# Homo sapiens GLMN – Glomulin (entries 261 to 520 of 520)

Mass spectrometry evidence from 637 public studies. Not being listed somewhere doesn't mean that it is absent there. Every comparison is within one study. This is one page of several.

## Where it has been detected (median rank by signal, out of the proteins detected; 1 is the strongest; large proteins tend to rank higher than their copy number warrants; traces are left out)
• LX-2 cells [rank 3500 of 7300 (2 studies, 2500 to 4600)]
• SW1990 cells [rank 3500 of 7000 (1 study)]
• OVSAHO cells [rank 2900 of 5000 (1 study)]
• BT-549 cells [rank 3500 of 7000 (3 studies, 3300 to 4300)]
• SW620 cells [rank 3400 of 6800 (3 studies, 3200 to 3500)]
• KM12C cells [rank 3400 of 6800 (1 study)]
• HEK293A cells [rank 2700 of 4400 (1 study)]
• GSC456 glioblastoma stem cells [rank 3500 of 7000 (1 study)]
• brain [rank 3100 of 5500 (2 studies, 2800 to 3400)]
• NB4 cells [rank 3200 of 6000 (1 study)]
• SIG-M5 cells [rank 3200 of 5800 (1 study)]
• NIH:OVCAR-3 cells [rank 2900 of 4900 (1 study)]
• blood neutrophils [rank 2800 of 4500 (2 studies, 2200 to 3400)]
• keratinocytes [rank 2700 of 4200 (4 studies, 2300 to 3100)]
• brain microvascular endothelial cells [rank 3100 of 5300 (3 studies, 2900 to 3700)]
• induced neurons [rank 3700 of 7600 (3 studies, 2300 to 3700)]
• cholangiocytes [rank 3600 of 7500 (1 study)]
• SK-N-BE(2)-C cells [rank 2900 of 4700 (1 study)]
• intracellular in epithelial cells (Pseudomonas aeruginosa with Homo sapiens) [rank 2800 of 4200 (1 study)]
• KURAMOCHI cells [rank 3000 of 5100 (1 study)]
• iPSC-derived cardioids [rank 2900 of 4600 (1 study)]
• pleura [rank 3200 of 5500 (1 study)]
• endothelial cells [rank 2800 of 4300 (1 study)]
• MIA PaCa-2 cells [rank 3400 of 6100 (8 studies, middle half 3100 to 3500)]
• HT-29 cells [rank 3900 of 8300 (4 studies, 2700 to 4700)]
• CD8+ CAR-T cells [rank 3400 of 6400 (1 study)]
• bladder cancer cell lines [rank 3000 of 4900 (1 study)]
• hESC-derived organoids [rank 3700 of 7200 (1 study)]
• dermal fibroblasts [rank 3700 of 7500 (2 studies, 3200 to 4300)]
• HT-1080 cells [rank 3100 of 5000 (5 studies, 2700 to 3700)]
• brain endothelial cells [rank 4100 of 8500 (1 study)]
• tumor pericytes [rank 3300 of 5600 (1 study)]
• fibroblasts [rank 3800 of 7500 (2 studies, 3400 to 4200)]
• LS1034 cells [rank 3900 of 7900 (1 study)]
• skin [rank 3000 of 4700 (1 study)]
• aortic endothelial cells [rank 4100 of 8600 (1 study)]
• Huh7 xenograft tumor (Homo sapiens with Mus musculus) [rank 3000 of 4400 (1 study)]
• Hep3B2.1-7 cells [rank 3600 of 6600 (1 study)]
• CD4+ CAR-T cells [rank 3200 of 5100 (1 study)]
• jejunal enteroids [rank 3700 of 6700 (1 study)]
• cardiac organoids [rank 3600 of 6600 (1 study)]
• Mono-Mac-6 cells [rank 3500 of 6000 (1 study)]
• GAMG cells [rank 3800 of 7000 (2 studies, 3400 to 4100)]
• HBEC3-KT cells [rank 3100 of 4600 (1 study)]
• double-positive cells [rank 3400 of 5800 (1 study)]
• A549 cells (Homo sapiens with Human adenovirus C serotype 5) [rank 3400 of 5600 (1 study)]
• granulosa cells [rank 3100 of 4600 (1 study)]
• A549 cells [rank 3900 of 7300 (18 studies, middle half 2800 to 4300)]
• H441 cells [rank 4000 of 7700 (2 studies, 3500 to 4600)]
• A375 cells [rank 3600 of 6200 (8 studies, middle half 3300 to 4000)]
• mesenchymal stem cells [rank 3900 of 7200 (2 studies, 3300 to 4400)]
• MM6 cells [rank 3500 of 5900 (1 study)]
• blood outgrowth endothelial cells [rank 4200 of 8300 (1 study)]
• leukemic stem/progenitor cells [rank 4100 of 7800 (1 study)]
• dermal lymphatic endothelial cells [rank 3100 of 4600 (1 study)]
• D283 Med cells [rank 4500 of 9600 (1 study)]
• SK-MEL-239 cells [rank 3200 of 4700 (1 study)]
• SK-N-BE(2) cells [rank 3800 of 6800 (2 studies)]
• A549 cells (Homo sapiens with Influenza A virus) [rank 4300 of 8600 (3 studies, 3900 to 5500)]
• Huh7 cells [rank 4000 of 7400 (8 studies, middle half 3400 to 4200)]
• HPAF-II cells [rank 3300 of 4900 (1 study)]
• neurons [rank 3500 of 5800 (1 study)]
• retinal pigment epithelium [rank 3900 of 7100 (1 study)]
• umbilical vein endothelial cells [rank 3600 of 5900 (2 studies, 2900 to 4200)]
• sperm [rank 3300 of 5000 (3 studies, 2500 to 3400)]
• HLE-B3 cells [rank 3200 of 4600 (1 study)]
• Huh7 cells (Homo sapiens with Severe acute respiratory syndrome coronavirus 2) [rank 4100 of 7600 (1 study)]
• SK-MEL-147 cells [rank 4200 of 8000 (1 study)]
• gingival fibroblasts (Homo sapiens with Human alphaherpesvirus 1) [rank 3400 of 5200 (1 study)]
• kidney endothelial cells [rank 4400 of 8500 (1 study)]
• melanoma [rank 4100 of 7400 (2 studies, 3400 to 4800)]
• endothelial colony forming cells [rank 4300 of 8300 (1 study)]
• RKO cells [rank 3800 of 6500 (4 studies, 2900 to 4000)]
• liver endothelial cells [rank 4400 of 8400 (1 study)]
• HPNE cells [rank 3300 of 4900 (1 study)]
• cardiac endothelial cells [rank 4400 of 8400 (1 study)]
• mobilized peripheral blood CD34+ cells [rank 4300 of 8300 (1 study)]
• ARPE-19 cells [rank 3900 of 6600 (2 studies, 3100 to 4600)]
• substantia nigra [rank 3500 of 5200 (1 study)]
• HCT-15 cells [rank 3500 of 5400 (1 study)]
• lung endothelial cells [rank 4400 of 8500 (1 study)]
• enteroids [rank 3800 of 6300 (1 study)]
• Calu-3 cells [rank 4100 of 7400 (2 studies, 3500 to 4700)]
• intestinal organoid monolayers (Homo sapiens with microbial community) [rank 3800 of 6300 (1 study)]
• PNT1A cells [rank 3500 of 5300 (1 study)]
• Hs 578T cells [rank 3600 of 5500 (1 study)]
• iPSC-derived endothelial cells [rank 4000 of 6700 (1 study)]
• cultured cancer cells [rank 4500 of 8300 (1 study)]
• SU.86.86 cells [rank 4400 of 7900 (1 study)]
• DU145 cells [rank 3900 of 6200 (2 studies)]
• SK-MEL-28 cells [rank 5100 of 11000 (1 study)]
• Caco-2 cells (Homo sapiens with Severe acute respiratory syndrome coronavirus 2) [rank 4200 of 7400 (1 study)]
• A549 cells (Homo sapiens with Influenza B virus) [rank 3600 of 5300 (1 study)]
• liver sinusoidal endothelial cells [rank 4100 of 6800 (1 study)]
• iPSC-derived retinal pigment epithelium [rank 4300 of 7600 (1 study)]
• iPSC-derived midbrain dopaminergic neurons [rank 4100 of 6800 (2 studies, 3900 to 4300)]
• PC-3 cells [rank 4300 of 7200 (4 studies, 3200 to 4700)]
• MD55A3 cells [rank 4400 of 7700 (1 study)]
• MCF-7 cells [rank 4400 of 7600 (12 studies, middle half 3100 to 4700)]
• SKOV3-IP1 cells [rank 4000 of 6300 (1 study)]
• gastric cancer cell lines [rank 4400 of 7500 (1 study)]
• glioblastoma cells [rank 4300 of 7200 (3 studies, 3800 to 4300)]
• cancer-associated fibroblasts [rank 4200 of 6700 (2 studies, 3800 to 4500)]
• colon cancer cells [rank 4000 of 6100 (1 study)]
• Huh7 cells (Homo sapiens with SARS coronavirus) [rank 4100 of 6500 (1 study)]
• U-87 MG cells [rank 4500 of 7900 (2 studies, 4200 to 4800)]
• white matter [rank 4200 of 6900 (1 study)]
• A375R cells [rank 3800 of 5600 (1 study)]
• pancreatic islets [rank 4300 of 6900 (1 study)]
• NCI-H292 cells [rank 4000 of 6000 (1 study)]
• liver [rank 4000 of 6100 (3 studies, 2200 to 4500)]
• cultured adipocytes [rank 4000 of 6000 (1 study)]
• monocyte-derived macrophages [rank 4000 of 5800 (1 study)]
• 1BR3-hTERT cells [rank 4600 of 7400 (1 study)]
• cerebral cortex [rank 4200 of 6100 (2 studies, 3800 to 4600)]
• colorectal tumor [rank 4800 of 8000 (2 studies, 2900 to 6700)]
• left ventricle [rank 4400 of 6700 (2 studies, 3900 to 4900)]
• Huh7 cells (Homo sapiens with MERS coronavirus) [rank 4600 of 6900 (1 study)]
• QBI-293 cells [rank 4700 of 7000 (1 study)]
• BT-20 cells [rank 5000 of 8100 (1 study)]
• CD34+ hematopoietic stem/progenitor cells [rank 4700 of 7000 (1 study)]
• synovial membrane [rank 4700 of 7000 (1 study)]
• OV231 cells [rank 4800 of 7200 (1 study)]
• breast [rank 4900 of 7300 (1 study)]
• IMR-90 cells [rank 5000 of 7500 (1 study)]
• EBC-1 cells [rank 4900 of 7100 (1 study)]
• colon organoids [rank 5100 of 7500 (1 study)]
• ovarian tumor [rank 5100 of 7300 (1 study)]
• MCF7 and T47D cells [rank 5200 of 7400 (1 study)]
• prefrontal cortex [rank 5600 of 8500 (1 study)]
• TT cells [rank 5600 of 8100 (1 study)]
• iPSC-derived macrophages [rank 6000 of 9100 (1 study)]

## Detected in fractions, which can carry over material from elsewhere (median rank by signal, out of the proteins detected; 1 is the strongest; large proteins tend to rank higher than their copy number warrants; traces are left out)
• SHEP21N cells, membranes [rank 580 of 3200 (1 study)]
• P493-6 cells, membranes [rank 740 of 2700 (1 study)]
• HEK293 cells, cytosol [rank 960 of 3500 (1 study)]
• HEK293F cells, cytoplasm [rank 1400 of 5700 (1 study)]
• K562 cells, NP-40-soluble fraction [rank 1500 of 5400 (1 study)]
• fibroblasts, cytosol (Homo sapiens with Murine respirovirus) [rank 1600 of 5900 (1 study)]
• fibroblasts, cytosol [rank 1600 of 6100 (1 study)]
• HEK293T cells, microsomes [rank 1800 of 6400 (1 study)]

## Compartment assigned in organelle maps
• cytosol [U2OS cells, Flp-In 293 cells, HEK293 cells, iNeurons, iPSC-CMs, CFBE41o- cells]

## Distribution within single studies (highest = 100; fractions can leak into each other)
• HCC1937 cells 100, HCC70 cells 96, BT-549 cells 69, SK-BR-3 cells 68, down to HCC1569 cells 41
• induced pluripotent stem cells 100, RKO cells 54, HT-29 cells 37
• embryonic stem cells 100, embryoid bodies 80, foreskin fibroblasts 52
• embryonic stem cells 100, embryoid bodies 76, foreskin fibroblasts 55
• ME-1 cells 100, UT-7 cells 82, Kasumi-1 cells 78, PLB-985 cells 77, down to MM6 cells 24
• COR-L24 cells 100, KYSE-270 cells 33, SU.86.86 cells 18, TT cells 6
• HEK293T cells 100, Jurkat cells 43, CAL-33 cells 41, SK-N-AS cells 33
• HEK293T cells 100, U2OS cells 55, HCT116 cells 51, RPE1 cells 43
• PLC/PRF/5 cells 100, HLE cells 97, HLF cells 89, HuH-1 cells 69, down to PH5CH hepatocytes 25
• A431 cells 100, Jurkat cells 57, NCI-H2030 cells 57, BLM cells 54, down to MCF7 cells 18
• AsPC-1 cells 100, Panc 10.05 cells 66, HPAC cells 52, SW1990 cells 44, down to MIA PaCa-2 cells 39
• PLC/PRF/5 cells 100, HLE cells 97, HLF cells 89, HuH-1 cells 70, down to PH5CH cells 24
• fractions of neural stem cells: cytosol 100, whole 89, nucleus 22
• MOLM-16 cells 100, K562 cells 44, NOMO-1 cells 34
• fractions of HEK293T cells: whole 100, microsomes 55, REEP5-positive ER membrane vesicles 33
• fractions of HEK293T cells: whole 100, microsomes 67, SEC61b-positive ER membrane vesicles 42
• fractions of MDA-MB-231 cells: blebbisomes 100, motile vesicles 81, large extracellular vesicles 63, small extracellular vesicles 48

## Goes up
• EBV infection (2 days) vs uninfected, in primary B cells isolated from human peripheral blood and cultured: 1.5x (n=3)
• EBV infection (4 days) vs uninfected, in primary B cells isolated from human peripheral blood and cultured: 2.3x (n=3)
• EBV infection (7 days) vs uninfected, in primary B cells isolated from human peripheral blood and cultured: 2.4x (n=3)
• EBV infection (14 days) vs uninfected, in primary B cells isolated from human peripheral blood and cultured: 2.4x (n=3)
• EBV infection (28 days) vs uninfected, in primary B cells isolated from human peripheral blood and cultured: 2.5x (n=3)
• SARS-CoV-2 infection (24 h) vs mock, in human Calu-3 cells: 1.3x (n=3)
• 96 h after BCR stimulation vs before stimulation, in primary chronic lymphocytic leukemia B cells from peripheral blood of patients, cultured ex vivo: 1.7x (n=6)
• FBL knockdown vs scrambled control, 96 h, in cultured human cells: 1.4x (n=3)
• miR-195-5p mimic vs negative control mimic, in human HCT116 colorectal cancer cells: 2.1x (n=3)
• miR-497-5p mimic vs negative control mimic, in human HCT116 colorectal cancer cells: 2x (n=3)
• HNF4A DNA-binding domain deletion vs wild type, at day 16, in immature hepatocytes (day 16 of differentiation) derived from human embryonic stem cells: quantified only in Day 16 DBD mutant (n=4)
• iPSC 201B7 vs parental dermal fibroblasts, in human induced pluripotent stem cells 201B7 vs human dermal fibroblasts HDF1388 in culture: 2.7x (n=3)
• JC polyomavirus infection (day 21) vs mock infection, in small extracellular vesicles from the supernatant of human iPSC-derived astrocytes: 2x (n=4)
• RNF19B activation vs non-targeting control, both after CTL019 CAR-T cells, in human JeKo-1 mantle cell lymphoma cells with CRISPR activation: 1.6x (n=3)
• chronic BRAF-inhibitor resistant vs parental, both DMSO-treated, in human K029A melanoma cells: 1.8x (n=3)
• imatinib-resistant ImR vs parental K562, both drug-free, in human K562 chronic myeloid leukemia cells and their imatinib-resistant derivative ImR: 1.4x (n=4)
• hypoxia (1% O2, 48 h) then 5-day normoxic recovery vs normoxia at day 25, in iPSC-derived kidney organoids at day 25 of differentiation: 3x (n=4)
• day 34 vs day 22 of differentiation, in kidney organoids differentiated from human induced pluripotent stem cells: 1.5x (n=3)
• hepatocellular carcinoma tumor vs adjacent non-tumor tissue, in liver tissue from patients with hepatocellular carcinoma: 1.9x (n=124)
• large cell neuroendocrine carcinoma vs adenocarcinoma, in early-stage non-small cell lung cancer tumours: 1.4x (n=10)
• A-83-01 vs no inhibitor, both with TGFb, in human LX2 hepatic stellate cells: 1.5x (n=3)
• 100 nM crenolanib vs DMSO control, in extracellular vesicles secreted by human MOLM-14 acute myeloid leukemia cells: 1.4x (n=3)
• 10 nM crenolanib plus 50 nM HPI-1 vs DMSO control, in extracellular vesicles secreted by human MOLM-14 acute myeloid leukemia cells: 1.4x (n=3)
• 12 h after enzymatic dissociation vs undissociated monolayer, in human induced pluripotent stem cell-derived retinal pigment epithelium monolayers: 1.3x (n=3)
• 48 h after enzymatic dissociation vs undissociated monolayer, in human induced pluripotent stem cell-derived retinal pigment epithelium monolayers: 1.6x (n=3)
• palbociclib alone (enlarged) vs palbociclib plus Torin1 for 6 days, in human RPE1 cells arrested in G1 with palbociclib: 1.4x (n=3)
• enlarged cells vs contact-inhibited cells, both in palbociclib for 6 days, in human RPE1 cells arrested in G1 with palbociclib: 1.4x (n=3)

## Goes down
• dBET6-resistant vs parental, in human A1847 ovarian cancer cells: 1.7x (n=4)
• thalidomide-degrader-resistant vs parental, in human A1847 ovarian cancer cells: 1.9x (n=4)
• NS1 G184R vs NS1 G184 virus (dsRNA-binding mutant, F103/M106 background), in human A549 cells: quantified only in dsRBD mutant FM G184 (n=6)
• cortical organoids (IDMA medium) vs undifferentiated iPSCs, in 10-week cortical organoids differentiated from human induced pluripotent stem cells vs human induced pluripotent stem cells (UCLiOO017-A-1 line): 1.9x (n=3)
• cortical organoids (BrainPhys medium) vs undifferentiated iPSCs, in 10-week cortical organoids differentiated from human induced pluripotent stem cells vs human induced pluripotent stem cells (UCLiOO017-A-1 line): 2x (n=3)
• 40 µM berberine vs DMSO control, in human HCT116 colon cancer cells: quantified only in control (n=3, technical repeats)
• CB039 (24 h) vs DMSO, in human HCT-116 colon cancer cells: 1.6x (n=4)
• day 12 of hepatogenic differentiation vs day 0 undifferentiated, in human induced pluripotent stem cells undergoing hepatogenic differentiation: 2.8x (n=4)
• MG132 (from 2 h after infection) vs no MG132, in vaccinia virus infection at 12 h, in human HFFF-TERT fibroblasts: 1.4x (n=3)
• induced hepatocytes vs iPSCs, both control, in induced hepatocytes differentiated from human iPSCs in culture vs human induced pluripotent stem cells: 1.7x (n=5)
• Ngn2-induced neurons (18 days) vs hiPSCs, in human hiPSC-derived Ngn2-induced neurons vs human hiPSCs: 2.7x (n=2)
• day 4 vs day 0 of neuronal differentiation, in H9 human embryonic stem cells differentiating into induced neurons by NGN2 induction: 1.5x (n=2)
• day 6 vs day 0 of neuronal differentiation, in H9 human embryonic stem cells differentiating into induced neurons by NGN2 induction: 1.5x (n=2)
• day 8 vs day 0 of neuronal differentiation, in H9 human embryonic stem cells differentiating into induced neurons by NGN2 induction: 1.7x (n=2)
• day 10 vs day 0 of neuronal differentiation, in H9 human embryonic stem cells differentiating into induced neurons by NGN2 induction: 1.7x (n=2)
• day 12 vs day 0 of neuronal differentiation, in H9 human embryonic stem cells differentiating into induced neurons by NGN2 induction: 1.8x (n=2)
• iPSC-derived endothelial cells (day 21) vs undifferentiated iPSCs, in human iPSC-derived endothelial cells vs human induced pluripotent stem cells: 2.5x (n=3)
• day 17 of differentiation vs day 0, in human induced pluripotent stem cells differentiated into keratinocytes in culture: 1.7x (n=5)
• day 7 of neuronal differentiation vs undifferentiated iPSCs, in human KOLF2.1J iPSCs differentiated into neurons in culture: 3.3x (n=5)
• day 10 of neuronal differentiation vs undifferentiated iPSCs, in human KOLF2.1J iPSCs differentiated into neurons in culture: 3.2x (n=5)
• day 14 of neuronal differentiation vs undifferentiated iPSCs, in human KOLF2.1J iPSCs differentiated into neurons in culture: 3.5x (n=5)
• day 21 of neuronal differentiation vs undifferentiated iPSCs, in human KOLF2.1J iPSCs differentiated into neurons in culture: 3.3x (n=5)
• day 28 of neuronal differentiation vs undifferentiated iPSCs, in human KOLF2.1J iPSCs differentiated into neurons in culture: 3.1x (n=5)
• day 3 vs day 0 of doxycycline-induced NGN3 differentiation, in human NGN3-inducible iPSC-derived neurons (NGN3m line) differentiated in culture: 1.8x (n=3)
• day 5 vs day 0 of doxycycline-induced NGN3 differentiation, in human NGN3-inducible iPSC-derived neurons (NGN3m line) differentiated in culture: 2.6x (n=3)
• day 4 of differentiation vs day 0 iPSCs, in human Ff-I01 iPSCs differentiated into hepatocyte-like cells in 2D culture: 1.9x (n=2)
• day 7 of differentiation vs day 0 iPSCs, in human Ff-I01 iPSCs differentiated into hepatocyte-like cells in 2D culture: 3.1x (n=3)
• day 9 of differentiation vs day 0 iPSCs, in human Ff-I01 iPSCs differentiated into hepatocyte-like cells in 2D culture: 2.3x (n=3)
• day 11 of differentiation vs day 0 iPSCs, in human Ff-I01 iPSCs differentiated into hepatocyte-like cells in 2D culture: 3.3x (n=3); this study has 3 more such comparisons
• tamoxifen-resistant (TAMR) vs parental, both serum-starved and unstimulated, in human MCF7 breast cancer cells: 1.6x (n=3)
• radioresistant vs parental (radiosensitive), in human MDA-MB-231 triple-negative breast cancer cells: 2.4x (n=3)
• neural progenitor cells vs pluripotent stem cells, in neural progenitor cells differentiated from human induced pluripotent stem cells vs human induced pluripotent stem cells: 2.6x (n=6)
• PC3 prostate cancer cells vs benign RWPE-1 cells, both in MEM, in human PC3 prostate cancer cells vs human RWPE-1 benign prostate epithelial cells: 1.8x (n=3)
• castration-resistant LNCaP-AI vs hormone-naive LNCaP tumours, in orthotopic tumours from human LNCaP prostate cancer cells grown in the prostate of male nude mice: 2.9x (n=3)
• day 3 vs day 0 of neuronal induction, 2D culture, in human ReNcell neural stem cells differentiated into neurons: 1.3x (n=2)
• day 8 vs day 0 of neuronal induction, 2D culture, in human ReNcell neural stem cells differentiated into neurons: 1.4x (n=2)
• day 18 vs day 0 of neuronal induction, 2D culture, in human ReNcell neural stem cells differentiated into neurons: 1.3x (n=2)
• differentiated vs undifferentiated, wild type, in human SH-SY5Y neuroblastoma cells: 1.6x (n=3)
• abrocitinib 4 weeks vs before treatment, lesional skin, in skin tape strips from adults with moderate-to-severe atopic dermatitis, abrocitinib arm: 1.9x (n=11)
• 20 nm ammonium gold nanoparticles (15 µg/mL, 24 h) vs untreated, in undifferentiated human THP-1 monocytic cells: 1.7x (n=3)
• PMA-differentiated M0 macrophages vs undifferentiated THP-1 monocytes, in PMA-differentiated human THP-1 macrophages vs human THP-1 cells: 1.5x (n=3)
• reconditioning with whole blood vs decellularized, in tissue-engineered human veins: 1.3x (n=15)
• TA shRNA knockdown vs no knockdown, both with doxycycline for 9 days, in human WaGa Merkel cell carcinoma cells: 1.6x (n=3)
• TA shRNA knockdown vs wild type (10 days), in human WaGa Merkel cell carcinoma cells: 1.5x (n=3)

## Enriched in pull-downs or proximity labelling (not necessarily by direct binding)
• GFP-RPB1 pull-down vs blocked beads, UV-irradiated wild-type cells, in GFP-Trap pull-downs from human cells expressing GFP-RPB1: quantified only in WT UV (n=4)
• RAF1-TurboID vs GFP-TurboID, both in full medium, in streptavidin pull-downs of biotinylated proteins from human cells with doxycycline-inducible TurboID fusions: 2.4x (n=3)
• RAF1 K375M-TurboID vs GFP-TurboID, both in full medium, in streptavidin pull-downs of biotinylated proteins from human cells with doxycycline-inducible TurboID fusions: 5.2x (n=3)
• RAF1 K375M-TurboID vs GFP-TurboID, both serum starved for 20 h, in streptavidin pull-downs of biotinylated proteins from human cells with doxycycline-inducible TurboID fusions: 5.1x (n=3)
• RAF1 K375M-TurboID vs GFP-TurboID, both amino acid starved for 30 min, in streptavidin pull-downs of biotinylated proteins from human cells with doxycycline-inducible TurboID fusions: 4x (n=3); this study has 3 more such comparisons
• wild-type Sec61b pull-down vs control pull-down, in Sec61b pull-downs from human HEK293 cells: quantified only in Sec61b WT (n=2)
• wild-type Sec61b pull-down with ER stress-inducing drug vs control pull-down, in Sec61b pull-downs from human HEK293 cells: quantified only in Sec61b WT + drug (n=2)
• SH-SZT2 pull-down (starved) vs SH-GFP pull-down, in anti-Strep pull-downs from human HEK293 Flp-In T-REx cells inducibly expressing SH-tagged bait: quantified only in SZT2 starved (n=6)
• HA-miniTurboID-DPP9 S730A pull-down vs cells without bait, both with thapsigargin, in streptavidin pull-downs of biotinylated proteins from human HEK293 DPP9 knockout Flp-In T-REx cells: 6.8x (n=2)
• PSMC2-BirA* pull-down vs BirA* alone, in streptavidin pull-downs from human HEK293T (Flp-In T-REx 293) cells with tetracycline-induced expression of the biotin ligase BirA*, grown with biotin: 4.4x (n=4)
• 3xFLAG-DIDO2 ΔN pull-down vs empty vector, in anti-FLAG pull-downs from human HEK293T cells transiently transfected with 3xFLAG constructs: 2x (n=3)
• IRE1β-TurboID vs V5-TurboID control, both with tunicamycin, in streptavidin pull-downs of biotinylated proteins from human HMC-1.2 mast cell leukemia cells expressing IRE1β-TurboID vs streptavidin pull-downs of biotinylated proteins from human HMC-1.2 mast cell leukemia cells expressing V5-TurboID: quantified only in IRE1b TM (n=3)

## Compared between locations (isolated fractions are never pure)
• nucleus vs cytosol, resting cells, in Homo sapiens CD4+ T cells: 4.1x lower (n=3)
• membrane/organelle fraction vs cytosol, resting cells, in Homo sapiens CD4+ T cells: 2.5x lower (n=3)
• embryonic stem cells vs foreskin fibroblasts, in Homo sapiens: quantified only in hESCs (n=3)
• fibroblasts vs iPSCs, in Homo sapiens: 1.5x lower (n=3)
• foreskin fibroblasts vs H9 embryonic stem cells, in Homo sapiens: 1.9x lower (n=3)
• foreskin fibroblasts vs HS980 embryonic stem cells, in Homo sapiens: 1.8x lower (n=3)
• nuclear fraction vs cytoplasmic fraction, in Homo sapiens HEK293F cells: 7.7x lower (n=4)
• microsomes vs cell lysate, in human HEK293T cells expressing cleavable epitope-tagged REEP5: 1.8x lower (n=3)
• microsomes vs cell lysate, in human HEK293T cells expressing cleavable epitope-tagged SEC61b: 1.5x lower (n=3)
• HepG2 cells vs PH5CH hepatocytes, in Homo sapiens: 2.3x higher (n=3)
• HLE cells vs PH5CH hepatocytes, in Homo sapiens: 3.9x higher (n=3)
• HT-29 cells vs iPSCs, in Homo sapiens: 2.7x lower (n=3)
• Huh-7 Lunet hepatoma cells vs HEK293 cells, in Homo sapiens: 5.9x lower (n=4)
• HUVECs vs iPSCs, in Homo sapiens: 2.5x lower (n=3)
• MoVes vs small EVs, in extracellular vesicles from human MDA-MB-231 breast cancer cells: 1.7x higher (n=3)
• nucleus vs whole cell input, in human neural stem cells: 3.5x lower (n=4)
• nucleus vs cytosol, in human neural stem cells: 4.3x lower (n=4)
• RKO cells vs iPSCs, in Homo sapiens: 1.8x lower (n=3)

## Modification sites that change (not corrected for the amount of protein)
• K203 acetylation (Q92990): KANSL2 knockout vs wild type, in human JJN3 multiple myeloma cells: 1.3x higher (n=4)